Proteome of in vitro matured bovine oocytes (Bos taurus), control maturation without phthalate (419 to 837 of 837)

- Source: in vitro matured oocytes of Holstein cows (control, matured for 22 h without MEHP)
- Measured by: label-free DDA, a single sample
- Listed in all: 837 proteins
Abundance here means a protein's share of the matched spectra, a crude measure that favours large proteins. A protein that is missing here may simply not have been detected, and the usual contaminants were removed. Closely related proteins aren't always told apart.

| rank | gene | name | abundance (%) |
| --- | --- | --- | --- |
| 419 | SLC25A22 | Mitochondrial glutamate carrier 1 | 0.061 |
| 420 | ARCN1 | Coatomer subunit delta | 0.061 |
| 421 | RPS2 | Small ribosomal subunit protein uS5 | 0.061 |
| 422 | MYO1B | MYO1B protein | 0.061 |
| 423 | P4HA1 | P4HA1 protein | 0.061 |
| 424 | ANKFY1 | Uncharacterized protein | 0.061 |
| 425 | HSD17B4 | Hydroxysteroid (17-beta) dehydrogenase 4 | 0.061 |
| 426 | PDHB | Pyruvate dehydrogenase E1 component subunit beta, mitochondrial | 0.061 |
| 427 | CFL2 | Cofilin-2 | 0.061 |
| 428 | CTNNB1 | Catenin beta-1 | 0.061 |
| 429 | EIF4A2 | Eukaryotic initiation factor 4A-II | 0.061 |
| 430 | OGDHL | Uncharacterized protein | 0.061 |
| 431 | NCLN | Nicalin | 0.061 |
| 432 | TBL2 | Transducin (Beta)-like 2 | 0.061 |
| 433 | CTTN | Cortactin | 0.061 |
| 434 | RAB9A | RAB9A, member RAS oncogene family | 0.061 |
| 435 | MGC142781 | Carnitine acetyltransferase | 0.061 |
| 436 | SDHA | Succinate dehydrogenase (quinone) | 0.061 |
| 437 | AKR7A2 | Aldo-keto reductase family 7 member A2 | 0.061 |
| 438 | HIP1 | Uncharacterized protein | 0.061 |
| 439 | GALK2 | Uncharacterized protein | 0.061 |
| 440 | ARF1/ARF3 | ADP-ribosylation factor 1 | 0.051 |
| 441 | B4GALT4 | UDP-Gal:betaGlcNAc beta 1,4-galactosyltransferase, polypeptide 4 | 0.051 |
| 442 | GSTM1 | Glutathione S-transferase Mu 1 | 0.051 |
| 443 | CLTA | Clathrin light chain A | 0.051 |
| 444 | CYB5R3 | NADH-cytochrome b5 reductase 3 | 0.051 |
| 445 | ATP5PB | ATP synthase peripheral stalk subunit b, mitochondrial | 0.051 |
| 446 | MAPK1 | Mitogen-activated protein kinase 1 | 0.051 |
| 447 | COPG1 | Coatomer subunit gamma-1 | 0.051 |
| 448 | GNB1 | Guanine nucleotide-binding protein G(I)/G(S)/G(T) subunit beta-1 | 0.051 |
| 449 | VCAN | Versican core protein | 0.051 |
| 450 | STMN1 | Stathmin | 0.051 |
| 451 | RAB18 | Ras-related protein Rab-18 | 0.051 |
| 452 | CRLF3 | Uncharacterized protein | 0.051 |
| 453 | GBAS | Glioblastoma amplified sequence | 0.051 |
| 454 | F1MNQ4 | Superoxide dismutase | 0.051 |
| 455 | RPL18 | Large ribosomal subunit protein eL18 | 0.051 |
| 456 | APOO | MICOS complex subunit MIC26 | 0.051 |
| 457 | ATP5PO | ATP synthase peripheral stalk subunit OSCP, mitochondrial | 0.051 |
| 458 | PFN1 | Profilin-1 | 0.051 |
| 459 | TUBB5 | Tubulin beta-5 chain | 0.051 |
| 460 | G3BP2 | GTPase activating protein (SH3 domain) binding protein 2 | 0.051 |
| 461 | TTLL12 | Uncharacterized protein | 0.051 |
| 462 | DNAJC9 | Uncharacterized protein | 0.051 |
| 463 | NPEPL1 | Uncharacterized protein | 0.051 |
| 464 | CORO6 | Coronin | 0.051 |
| 465 | TMX1 | Thioredoxin-related transmembrane protein 1 | 0.051 |
| 466 | PLIN2 | Perilipin-2 | 0.051 |
| 467 | RPL5 | Large ribosomal subunit protein uL18 | 0.051 |
| 468 | PTGES3 | Prostaglandin E synthase 3 | 0.051 |
| 469 | ATOX1 | Copper transport protein ATOX1 | 0.051 |
| 470 | RPA1 | Replication protein A1, 70kDa | 0.051 |
| 471 | ARPC3 | Actin-related protein 2/3 complex subunit 3 | 0.051 |
| 472 | MTAP | S-methyl-5'-thioadenosine phosphorylase | 0.051 |
| 473 | METTL26 | Methyltransferase-like 26 | 0.051 |
| 474 | DNAJA2 | DnaJ homolog subfamily A member 2 | 0.051 |
| 475 | CS | Citrate synthase, mitochondrial | 0.051 |
| 476 | TIGAR | Fructose-2,6-bisphosphatase TIGAR | 0.051 |
| 477 | HSD17B1 | Hydroxysteroid (17-beta) dehydrogenase 1 | 0.051 |
| 478 | RAC1 | Ras-related C3 botulinum toxin substrate 1 | 0.051 |
| 479 | RCN2 | Reticulocalbin 2, EF-hand calcium binding domain | 0.051 |
| 480 | ITGB1 | Integrin beta-1 | 0.051 |
| 481 | RAB11B | Ras-related protein Rab-11B | 0.051 |
| 482 | PSMA6 | Proteasome subunit alpha type-6 | 0.051 |
| 483 | PSMD3 | 26S proteasome non-ATPase regulatory subunit 3 | 0.051 |
| 484 | ELOC | Elongin-C | 0.051 |
| 485 | PSPH | Phosphoserine phosphatase | 0.051 |
| 486 | DNPEP | Aspartyl aminopeptidase | 0.051 |
| 487 | CHORDC1 | Cysteine and histidine-rich domain-containing protein 1 | 0.051 |
| 488 | ARPC1A | Actin-related protein 2/3 complex subunit 1A | 0.051 |
| 489 | NUDC | Nuclear migration protein nudC | 0.051 |
| 490 | RACK1 | Small ribosomal subunit protein RACK1 | 0.051 |
| 491 | PSMC5 | 26S proteasome regulatory subunit 8 | 0.051 |
| 492 | ADA | Adenosine deaminase | 0.051 |
| 493 | GUK1 | Guanylate kinase | 0.051 |
| 494 | COPS4 | COP9 signalosome complex subunit 4 | 0.051 |
| 495 | VDAC1 | Non-selective voltage-gated ion channel VDAC1 | 0.051 |
| 496 | PDXDC1 | Pyridoxal-dependent decarboxylase domain-containing protein 1 | 0.051 |
| 497 | CAPZA1 | F-actin-capping protein subunit alpha-1 | 0.051 |
| 498 | TOMM70A | Translocase of outer mitochondrial membrane 70 | 0.051 |
| 499 | ALDH4A1 | Delta-1-pyrroline-5-carboxylate dehydrogenase, mitochondrial | 0.051 |
| 500 | SVIL | Supervillin | 0.051 |
| 501 | PPM1B | Protein phosphatase 1B | 0.051 |
| 502 | NDUFS1 | NADH-ubiquinone oxidoreductase 75 kDa subunit, mitochondrial | 0.051 |
| 503 | ATP6V1C1 | V-type proton ATPase subunit C 1 | 0.051 |
| 504 | PDHX | Pyruvate dehydrogenase protein X component | 0.051 |
| 505 | GOT1 | Aspartate aminotransferase, cytoplasmic | 0.051 |
| 506 | SOD2 | Superoxide dismutase [Mn], mitochondrial | 0.051 |
| 507 | ANXA3 | Annexin A3 | 0.051 |
| 508 | PSMD5 | 26S proteasome non-ATPase regulatory subunit 5 | 0.051 |
| 509 | PSMD6 | 26S proteasome non-ATPase regulatory subunit 6 | 0.051 |
| 510 | LARS | LARS protein | 0.051 |
| 511 | SHTN1 | Uncharacterized protein | 0.051 |
| 512 | EIF4G1 | Uncharacterized protein | 0.051 |
| 513 | RAB7A | Ras-related protein Rab-7a | 0.051 |
| 514 | STAT3 | Signal transducer and activator of transcription | 0.051 |
| 515 | UBE2O | Uncharacterized protein | 0.051 |
| 516 | DPP3 | Uncharacterized protein | 0.051 |
| 517 | OSBPL9 | Oxysterol-binding protein | 0.051 |
| 518 | F1MLM3 | Nonsense-mediated mRNA decay factor | 0.051 |
| 519 | PALM3 | Uncharacterized protein | 0.051 |
| 520 | SEC31A | Uncharacterized protein | 0.051 |
| 521 | MFN2 | Uncharacterized protein | 0.051 |
| 522 | LSM14B | LSM family member 14B | 0.051 |
| 523 | ITGA6 | Uncharacterized protein | 0.051 |
| 524 | PAFAH1B1 | Platelet-activating factor acetylhydrolase IB subunit alpha | 0.051 |
| 525 | SUCLG1 | Succinate--CoA ligase [ADP/GDP-forming] subunit alpha, mitochondrial | 0.051 |
| 526 | RPS3 | Small ribosomal subunit protein uS3 | 0.051 |
| 527 | PDXP | Chronophin | 0.051 |
| 528 | LZTFL1 | Leucine zipper transcription factor-like protein 1 | 0.051 |
| 529 | PRDX5 | Peroxiredoxin-5, mitochondrial | 0.051 |
| 530 | IDH3G | Isocitrate dehydrogenase [NAD] subunit gamma, mitochondrial | 0.051 |
| 531 | SKP1 | S-phase kinase-associated protein 1 | 0.051 |
| 532 | GART | Trifunctional purine biosynthetic protein adenosine-3 | 0.051 |
| 533 | RPS8 | Small ribosomal subunit protein eS8 | 0.051 |
| 534 | RPL10A | Large ribosomal subunit protein uL1 | 0.051 |
| 535 | CHMP4B | CHMP4B protein | 0.051 |
| 536 | PSMC2 | 26S proteasome regulatory subunit 7 | 0.051 |
| 537 | PLEKHG1 | Uncharacterized protein | 0.041 |
| 538 | ARPC5 | Actin-related protein 2/3 complex subunit 5 | 0.041 |
| 539 | ATP1B1 | Sodium/potassium-transporting ATPase subunit beta | 0.041 |
| 540 | KIF5B | Kinesin-like protein | 0.041 |
| 541 | SPTBN1 | Uncharacterized protein | 0.041 |
| 542 | SLC25A1 | Tricarboxylate transport protein, mitochondrial | 0.041 |
| 543 | RRM1 | Ribonucleoside-diphosphate reductase | 0.041 |
| 544 | STAT1 | Signal transducer and activator of transcription | 0.041 |
| 545 | CTSD | Cathepsin D | 0.041 |
| 546 | NIT2 | Omega-amidase NIT2 | 0.041 |
| 547 | STAU1 | Uncharacterized protein | 0.041 |
| 548 | CBS | Cystathionine beta-synthase | 0.041 |
| 549 | GMPS | Uncharacterized protein | 0.041 |
| 550 | ACSL4 | Uncharacterized protein | 0.041 |
| 551 | TGFBI | Transforming growth factor-beta-induced protein ig-h3 | 0.041 |
| 552 | MAP4 | Microtubule-associated protein | 0.041 |
| 553 | CTNND1 | Uncharacterized protein | 0.041 |
| 554 | SRM | Uncharacterized protein | 0.041 |
| 555 | CILP | Uncharacterized protein | 0.041 |
| 556 | CBWD2 | Zn regulated GTPase metalloprotein activator 1 | 0.041 |
| 557 | ITGB4 | Integrin beta | 0.041 |
| 558 | TKT | Transketolase | 0.041 |
| 559 | G3N0V0 | Uncharacterized protein | 0.041 |
| 560 | CCDC88A | Uncharacterized protein | 0.041 |
| 561 | BOLA2B | Uncharacterized protein | 0.041 |
| 562 | DLGAP5 | Discs, large (Drosophila) homolog-associated protein 5 | 0.041 |
| 563 | CLIC1 | Chloride intracellular channel protein 1 | 0.041 |
| 564 | MTPN | Myotrophin | 0.041 |
| 565 | ES1 | Es1 protein | 0.041 |
| 566 | UBFD1 | Uncharacterized protein | 0.041 |
| 567 | TMEM43 | TMEM43 protein | 0.041 |
| 568 | RUVBL2 | DNA helicase | 0.041 |
| 569 | RAB5B | Uncharacterized protein | 0.041 |
| 570 | PSMC6 | 26S protease regulatory subunit 10B | 0.041 |
| 571 | SQRDL | Sulfide:quinone oxidoreductase, mitochondrial | 0.041 |
| 572 | NDC1 | Uncharacterized protein | 0.041 |
| 573 | LGALS3 | Galectin | 0.041 |
| 574 | NACA | Nascent polypeptide-associated complex subunit alpha | 0.041 |
| 575 | LSM6 | LSM6 homolog, U6 small nuclear RNA associated (S. cerevisiae) | 0.041 |
| 576 | ERP44 | Endoplasmic reticulum resident protein 44 | 0.041 |
| 577 | PTGR2 | Prostaglandin reductase 2 | 0.041 |
| 578 | VTA1 | Vacuolar protein sorting-associated protein VTA1 homolog | 0.041 |
| 579 | RAB21 | Ras-related protein Rab-21 | 0.041 |
| 580 | PFN2 | Profilin-2 | 0.041 |
| 581 | NDUFAB1 | Acyl carrier protein, mitochondrial | 0.041 |
| 582 | MT3 | Metallothionein-3 | 0.041 |
| 583 | UQCRC1 | Cytochrome b-c1 complex subunit 1, mitochondrial | 0.041 |
| 584 | CAT | Catalase | 0.041 |
| 585 | YWHAH | 14-3-3 protein eta | 0.041 |
| 586 | PBK | PBK protein | 0.041 |
| 587 | MCM2 | Uncharacterized protein | 0.041 |
| 588 | DKK3 | DKK3 protein | 0.041 |
| 589 | RPSA | Small ribosomal subunit protein uS2 | 0.041 |
| 590 | ATP6V0A1 | V-type proton ATPase 116 kDa subunit a 1 | 0.041 |
| 591 | THBS1 | Thrombospondin-1 | 0.041 |
| 592 | FHIT | Bis(5'-adenosyl)-triphosphatase | 0.041 |
| 593 | VAMP7 | Vesicle-associated membrane protein 7 | 0.041 |
| 594 | UBE2N | Ubiquitin-conjugating enzyme E2 N | 0.041 |
| 595 | PGM1 | Phosphoglucomutase-1 | 0.041 |
| 596 | FSD1 | Fibronectin type III and SPRY domain-containing protein 1 | 0.041 |
| 597 | ATP2C1 | Calcium-transporting ATPase type 2C member 1 | 0.041 |
| 598 | GGPS1 | Geranylgeranyl pyrophosphate synthase | 0.041 |
| 599 | ANXA1 | Annexin A1 | 0.041 |
| 600 | USO1 | General vesicular transport factor p115 | 0.041 |
| 601 | HMGB2 | High mobility group protein B2 | 0.041 |
| 602 | RPL3 | Large ribosomal subunit protein uL3 | 0.041 |
| 603 | SLC25A11 | Mitochondrial 2-oxoglutarate/malate carrier protein | 0.041 |
| 604 | GCDH | Glutaryl-CoA dehydrogenase, mitochondrial | 0.041 |
| 605 | ATP6V1E1 | V-type proton ATPase subunit E 1 | 0.041 |
| 606 | AK2 | Adenylate kinase 2, mitochondrial | 0.041 |
| 607 | GPX1 | Glutathione peroxidase 1 | 0.041 |
| 608 | HTRA1 | Serine protease HTRA1 | 0.041 |
| 609 | NDRG3 | Protein NDRG3 | 0.041 |
| 610 | TPP2 | Tripeptidyl-peptidase 2 | 0.041 |
| 611 | SEC23A | Protein transport protein Sec23A | 0.041 |
| 612 | PFDN2 | Prefoldin subunit 2 | 0.041 |
| 613 | CLGN | Calmegin | 0.041 |
| 614 | RPL10 | Large ribosomal subunit protein uL16 | 0.041 |
| 615 | RAB3C | Ras-related protein Rab-3C | 0.041 |
| 616 | RAB8A | Ras-related protein Rab-8A | 0.041 |
| 617 | PABPC4 | Polyadenylate-binding protein | 0.041 |
| 618 | VPS35 | Vacuolar protein sorting-associated protein 35 | 0.041 |
| 619 | FBXW7 | F-box/WD repeat-containing protein 7 | 0.041 |
| 620 | PSMD11 | 26S proteasome non-ATPase regulatory subunit 11 | 0.041 |
| 621 | RPL17 | Large ribosomal subunit protein uL22 | 0.041 |
| 622 | SEPTIN7 | Septin-7 | 0.041 |
| 623 | PSMA5 | Proteasome subunit alpha type-5 | 0.041 |
| 624 | VAMP3 | Vesicle-associated membrane protein 3 | 0.041 |
| 625 | PFDN5 | Prefoldin subunit 5 | 0.041 |
| 626 | RPLP0 | Large ribosomal subunit protein uL10 | 0.041 |
| 627 | GDF9 | Growth/differentiation factor 9 | 0.041 |
| 628 | TMED10 | Transmembrane emp24 domain-containing protein 10 | 0.041 |
| 629 | PSMA3 | Proteasome subunit alpha type-3 | 0.041 |
| 630 | RPL13 | Large ribosomal subunit protein eL13 | 0.041 |
| 631 | DCTN2 | Dynactin subunit 2 | 0.041 |
| 632 | PSMA1 | Proteasome subunit alpha type-1 | 0.041 |
| 633 | VPS29 | Vacuolar protein sorting-associated protein 29 | 0.041 |
| 634 | APMAP | Adipocyte plasma membrane-associated protein | 0.041 |
| 635 | TBCB | Tubulin-folding cofactor B | 0.041 |
| 636 | RPL18A | Large ribosomal subunit protein eL20 | 0.041 |
| 637 | DNAJB1 | DnaJ homolog subfamily B member 1 | 0.041 |
| 638 | GMPPB | Mannose-1-phosphate guanylyltransferase catalytic subunit beta | 0.041 |
| 639 | FKBP2 | Peptidyl-prolyl cis-trans isomerase FKBP2 | 0.041 |
| 640 | NAP1L4 | Nucleosome assembly protein 1-like 4 | 0.041 |
| 641 | NAGK | N-acetyl-D-glucosamine kinase | 0.041 |
| 642 | FXR1 | RNA-binding protein FXR1 | 0.041 |
| 643 | COQ9 | Ubiquinone biosynthesis protein COQ9, mitochondrial | 0.041 |
| 644 | SBDS | Ribosome maturation protein SBDS | 0.041 |
| 645 | POR | NADPH--cytochrome P450 reductase | 0.041 |
| 646 | ABHD11 | sn-1-specific diacylglycerol lipase ABHD11 | 0.041 |
| 647 | RPN2 | Dolichyl-diphosphooligosaccharide--protein glycosyltransferase subunit 2 | 0.041 |
| 648 | TES | Testin | 0.041 |
| 649 | CCDC6 | Uncharacterized protein | 0.031 |
| 650 | GBE1 | Uncharacterized protein | 0.031 |
| 651 | DNAJC10 | DnaJ homolog subfamily C member 10 | 0.031 |
| 652 | UBQLN1 | Uncharacterized protein | 0.031 |
| 653 | CPT2 | Carnitine O-palmitoyltransferase 2, mitochondrial | 0.031 |
| 654 | RPL22 | Uncharacterized protein | 0.031 |
| 655 | PLCG2 | Phosphoinositide phospholipase C | 0.031 |
| 656 | LMNA | Uncharacterized protein | 0.031 |
| 657 | GSPT1 | G1 to S phase transition 1 | 0.031 |
| 658 | DNAJC7 | Uncharacterized protein | 0.031 |
| 659 | FLAD1 | Uncharacterized protein | 0.031 |
| 660 | PDLIM5 | Uncharacterized protein | 0.031 |
| 661 | OCM | Parvalbumin | 0.031 |
| 662 | SLK | Uncharacterized protein | 0.031 |
| 663 | COPS2 | Uncharacterized protein | 0.031 |
| 664 | CHKB | Uncharacterized protein | 0.031 |
| 665 | ECI2 | Uncharacterized protein | 0.031 |
| 666 | CUL2 | CUL2 protein | 0.031 |
| 667 | DHX36 | ATP-dependent DNA/RNA helicase DHX36 | 0.031 |
| 668 | PTS | 6-pyruvoyl tetrahydrobiopterin synthase | 0.031 |
| 669 | TSC1 | Uncharacterized protein | 0.031 |
| 670 | CNDP1 | Uncharacterized protein | 0.031 |
| 671 | GNL1 | Uncharacterized protein | 0.031 |
| 672 | EIF4ENIF1 | Uncharacterized protein | 0.031 |
| 673 | RRAGC | Ras-related GTP binding C | 0.031 |
| 674 | KIF13B | Kinesin-like protein | 0.031 |
| 675 | TOMM34 | Uncharacterized protein | 0.031 |
| 676 | TRIM28 | Uncharacterized protein | 0.031 |
| 677 | OSBPL1A | Oxysterol-binding protein | 0.031 |
| 678 | RDH11 | Uncharacterized protein | 0.031 |
| 679 | CYFIP1 | Cytoplasmic FMR1-interacting protein 1 | 0.031 |
| 680 | SFPQ | Uncharacterized protein | 0.031 |
| 681 | SLBP2 | Stem loop binding protein 2 | 0.031 |
| 682 | IQGAP1 | Uncharacterized protein | 0.031 |
| 683 | KTN1 | Uncharacterized protein | 0.031 |
| 684 | NEK9 | Uncharacterized protein | 0.031 |
| 685 | KARS | Lysine--tRNA ligase | 0.031 |
| 686 | EEA1 | Uncharacterized protein | 0.031 |
| 687 | PDAP1 | Uncharacterized protein | 0.031 |
| 688 | ATP2A2 | Calcium-transporting ATPase | 0.031 |
| 689 | CSDE1 | Uncharacterized protein | 0.031 |
| 690 | DDHD2 | Uncharacterized protein | 0.031 |
| 691 | DARS | Aspartate--tRNA ligase, cytoplasmic | 0.031 |
| 692 | TSTD1 | Uncharacterized protein | 0.031 |
| 693 | TRIM32 | Tripartite motif-containing 32 | 0.031 |
| 694 | SAMM50 | Sorting and assembly machinery component 50 homolog | 0.031 |
| 695 | PSMD14 | Proteasome (Prosome, macropain) 26S subunit, non-ATPase, 14 | 0.031 |
| 696 | RAB3GAP1 | RAB3GAP1 protein | 0.031 |
| 697 | NENF | Neudesin | 0.031 |
| 698 | TMEM160 | Transmembrane protein 160 | 0.031 |
| 699 | RPS21 | Small ribosomal subunit protein eS21 | 0.031 |
| 700 | THBS4 | Thrombospondin-4 | 0.031 |
| 701 | RPL8 | Large ribosomal subunit protein uL2 | 0.031 |
| 702 | DYNLRB1 | Dynein light chain roadblock-type 1 | 0.031 |
| 703 | PRXL2A | Peroxiredoxin-like 2A | 0.031 |
| 704 | EEF1B | Elongation factor 1-beta | 0.031 |
| 705 | TAGLN2 | Transgelin-2 | 0.031 |
| 706 | NPM2 | Nucleoplasmin 2 | 0.031 |
| 707 | PDCD6 | PDCD6 protein | 0.031 |
| 708 | CPOX | Uncharacterized protein | 0.031 |
| 709 | HMOX2 | Heme oxygenase (Decycling) 2 | 0.031 |
| 710 | MFAP2 | Microfibrillar-associated protein 2 | 0.031 |
| 711 | CHMP5 | Uncharacterized protein | 0.031 |
| 712 | RAP1GDS1 | Rap1 GTPase-GDP dissociation stimulator 1 | 0.031 |
| 713 | SRI | Sorcin | 0.031 |
| 714 | ZW10 | Centromere/kinetochore protein zw10 | 0.031 |
| 715 | CARHSP1 | Calcium regulated heat stable protein 1, 24kDa | 0.031 |
| 716 | SPTAN1 | Uncharacterized protein | 0.031 |
| 717 | NIF3L1 | NIF3-like protein 1 | 0.031 |
| 718 | LAMP1 | Lysosome-associated membrane glycoprotein 1 | 0.031 |
| 719 | P82943 | Regakine-1 | 0.031 |
| 720 | H3-3A | Histone H3.1 | 0.031 |
| 721 | ZAR1 | Uncharacterized protein | 0.031 |
| 722 | TRNT1 | Uncharacterized protein | 0.031 |
| 723 | PACSIN2 | Protein kinase C and casein kinase substrate in neurons 2 | 0.031 |
| 724 | OXCT1 | Succinyl-CoA:3-ketoacid-coenzyme A transferase | 0.031 |
| 725 | TSTA3 | Tissue specific transplantation antigen P35B | 0.031 |
| 726 | M6PRBP1 | Perilipin | 0.031 |
| 727 | SLC25A20 | Solute carrier family 25 (Carnitine/acylcarnitine translocase), member 20 | 0.031 |
| 728 | AHSA1 | AHA1, activator of heat shock 90kDa protein ATPase homolog 1 (Yeast) | 0.031 |
| 729 | PA2G4 | Proliferation-associated 2G4, 38kDa | 0.031 |
| 730 | HAT1 | Histone acetyltransferase 1 | 0.031 |
| 731 | TUBB4B | Tubulin beta-4B chain | 0.031 |
| 732 | COPS6 | COP9 signalosome complex subunit 6 | 0.031 |
| 733 | FKBP6 | Inactive peptidyl-prolyl cis-trans isomerase FKBP6 | 0.031 |
| 734 | ADSS2 | Adenylosuccinate synthetase isozyme 2 | 0.031 |
| 735 | TXN | Thioredoxin | 0.031 |
| 736 | UQCRQ | Cytochrome b-c1 complex subunit 8 | 0.031 |
| 737 | FKBP1A | Peptidyl-prolyl cis-trans isomerase FKBP1A | 0.031 |
| 738 | NDUFS3 | NADH dehydrogenase [ubiquinone] iron-sulfur protein 3, mitochondrial | 0.031 |
| 739 | TBCA | Tubulin-specific chaperone A | 0.031 |
| 740 | TCL1B | Uncharacterized protein | 0.031 |
| 741 | RPS9 | Small ribosomal subunit protein uS4 | 0.031 |
| 742 | HNRNPA3 | Uncharacterized protein | 0.031 |
| 743 | NUP107 | Uncharacterized protein | 0.031 |
| 744 | ITGA2 | Integrin alpha-2 | 0.031 |
| 745 | RDH12 | Retinol dehydrogenase 12 | 0.031 |
| 746 | RPS4 | Small ribosomal subunit protein eS4 | 0.031 |
| 747 | ATP6V1G1 | V-type proton ATPase subunit G 1 | 0.031 |
| 748 | TSN | Translin | 0.031 |
| 749 | PCYOX1L | Prenylcysteine oxidase 1-like | 0.031 |
| 750 | STRA6 | Receptor for retinol uptake STRA6 | 0.031 |
| 751 | SUCLA2 | Succinate--CoA ligase [ADP-forming] subunit beta, mitochondrial | 0.031 |
| 752 | PFDN6 | Prefoldin subunit 6 | 0.031 |
| 753 | RMDN3 | Regulator of microtubule dynamics protein 3 | 0.031 |
| 754 | OARD1 | ADP-ribose glycohydrolase OARD1 | 0.031 |
| 755 | RHOT1 | Mitochondrial Rho GTPase 1 | 0.031 |
| 756 | FAM136A | Protein FAM136A | 0.031 |
| 757 | EIF2S3 | Eukaryotic translation initiation factor 2 subunit 3 | 0.031 |
| 758 | GBA1 | Lysosomal acid glucosylceramidase | 0.031 |
| 759 | FAHD2B/FAHD2A | Oxaloacetate tautomerase FAHD2B, mitochondrial | 0.031 |
| 760 | UBXN6 | UBX domain-containing protein 6 | 0.031 |
| 761 | FAM114A1 | Protein FAM114A2 | 0.031 |
| 762 | PGP | Glycerol-3-phosphate phosphatase | 0.031 |
| 763 | SGTA | Small glutamine-rich tetratricopeptide repeat-containing protein alpha | 0.031 |
| 764 | RPS19 | Small ribosomal subunit protein eS19 | 0.031 |
| 765 | TGM2 | Protein-glutamine gamma-glutamyltransferase 2 | 0.031 |
| 766 | PDP1 | [Pyruvate dehydrogenase [acetyl-transferring]]-phosphatase 1, mitochondrial | 0.031 |
| 767 | PPID | Peptidyl-prolyl cis-trans isomerase D | 0.031 |
| 768 | SEPTIN1 | Septin-1 | 0.031 |
| 769 | PABPC1 | Polyadenylate-binding protein 1 | 0.031 |
| 770 | NME1-2 | Nucleoside diphosphate kinase A 2 | 0.031 |
| 771 | MYO5A | Uncharacterized protein | 0.031 |
| 772 | FXR2 | Uncharacterized protein | 0.031 |
| 773 | ACSL6 | Acyl-CoA synthetase long-chain family member 6 | 0.031 |
| 774 | SAE1 | SUMO-activating enzyme subunit 1 | 0.031 |
| 775 | GLYR1 | Cytokine-like nuclear factor N-PAC | 0.031 |
| 776 | MYL12B/MYL9 | Myosin regulatory light chain 12B | 0.031 |
| 777 | TMEM11 | Transmembrane protein 11, mitochondrial | 0.031 |
| 778 | SNX27 | Sorting nexin-27 | 0.031 |
| 779 | PSAP | Prosaposin | 0.031 |
| 780 | SACM1L | Phosphatidylinositol-3-phosphatase SAC1 | 0.031 |
| 781 | IFI30 | Gamma-interferon-inducible lysosomal thiol reductase | 0.031 |
| 782 | RAB6B | Ras-related protein Rab-6B | 0.031 |
| 783 | SEH1L | Nucleoporin SEH1 | 0.031 |
| 784 | CRPPA | D-ribitol-5-phosphate cytidylyltransferase | 0.031 |
| 785 | CYC1 | Cytochrome c1, heme protein, mitochondrial | 0.031 |
| 786 | PRKAR2A | cAMP-dependent protein kinase type II-alpha regulatory subunit | 0.031 |
| 787 | RASA1 | Ras GTPase-activating protein 1 | 0.031 |
| 788 | NNT | NAD(P) transhydrogenase, mitochondrial | 0.031 |
| 789 | HAGH | Hydroxyacylglutathione hydrolase, mitochondrial | 0.031 |
| 790 | PYGB | Glycogen phosphorylase, brain form | 0.031 |
| 791 | PSMB6 | Proteasome subunit beta type-6 | 0.031 |
| 792 | CTPS | CTP synthase | 0.031 |
| 793 | ABHD10 | Palmitoyl-protein thioesterase ABHD10, mitochondrial | 0.031 |
| 794 | HNRNPF | Heterogeneous nuclear ribonucleoprotein F | 0.031 |
| 795 | SFXN1 | Sideroflexin-1 | 0.031 |
| 796 | EHD1 | EH domain-containing protein 1 | 0.031 |
| 797 | DHODH | Dihydroorotate dehydrogenase (quinone), mitochondrial | 0.031 |
| 798 | GSS | Glutathione synthetase | 0.031 |
| 799 | CIAPIN1 | Anamorsin | 0.031 |
| 800 | PITPNB | Phosphatidylinositol transfer protein beta isoform | 0.031 |
| 801 | EIF6 | Eukaryotic translation initiation factor 6 | 0.031 |
| 802 | HNRPD | Heterogeneous nuclear ribonucleoprotein D | 0.031 |
| 803 | SCAMP3 | Secretory carrier-associated membrane protein 3 | 0.031 |
| 804 | ATL3 | ATL3 protein | 0.031 |
| 805 | NFS1 | NFS1 protein | 0.031 |
| 806 | GAN | GAN protein | 0.031 |
| 807 | ST13 | Heat shock 70kD protein binding protein | 0.031 |
| 808 | MAT2A | S-adenosylmethionine synthase | 0.031 |
| 809 | STX12 | STX12 protein | 0.031 |
| 810 | PSMD1 | PSMD1 protein | 0.031 |
| 811 | MTCH1 | MTCH1 protein | 0.031 |
| 812 | EIF3A | Eukaryotic translation initiation factor 3 subunit A | 0.031 |
| 813 | RAE1 | mRNA export factor | 0.031 |
| 814 | PSMD4 | 26S proteasome non-ATPase regulatory subunit 4 | 0.031 |
| 815 | AP1M2 | AP-1 complex subunit mu-2 | 0.031 |
| 816 | HNRNPK | Heterogeneous nuclear ribonucleoprotein K | 0.031 |
| 817 | HPRT1 | Hypoxanthine-guanine phosphoribosyltransferase | 0.031 |
| 818 | PSMD9 | 26S proteasome non-ATPase regulatory subunit 9 | 0.031 |
| 819 | UBE2V2 | Ubiquitin-conjugating enzyme E2 variant 2 | 0.031 |
| 820 | ACADM | Medium-chain specific acyl-CoA dehydrogenase, mitochondrial | 0.031 |
| 821 | CBR1 | Carbonyl reductase [NADPH] 1 | 0.031 |
| 822 | NHERF1 | Na(+)/H(+) exchange regulatory cofactor NHE-RF1 | 0.031 |
| 823 | GTSF1 | Gametocyte-specific factor 1 | 0.031 |
| 824 | SCCPDH | Saccharopine dehydrogenase-like oxidoreductase | 0.031 |
| 825 | RPL11 | Large ribosomal subunit protein uL5 | 0.031 |
| 826 | RPL30 | Large ribosomal subunit protein eL30 | 0.031 |
| 827 | SORD | Sorbitol dehydrogenase | 0.031 |
| 828 | LAMTOR1 | Ragulator complex protein LAMTOR1 | 0.031 |
| 829 | RANBP1 | Ran-specific GTPase-activating protein | 0.031 |
| 830 | JPT1 | Jupiter microtubule associated homolog 1 | 0.031 |
| 831 | RPL14 | Large ribosomal subunit protein eL14 | 0.031 |
| 832 | RPS16 | Small ribosomal subunit protein uS9 | 0.031 |
| 833 | CNDP2 | Cytosolic non-specific dipeptidase | 0.031 |
| 834 | OAT | Ornithine aminotransferase, mitochondrial | 0.031 |
| 835 | PSMA4 | Proteasome subunit alpha type-4 | 0.031 |
| 836 | RHEB | GTP-binding protein Rheb | 0.031 |
| 837 | SH3BGRL3 | SH3 domain-binding glutamic acid-rich-like protein 3 | 0.031 |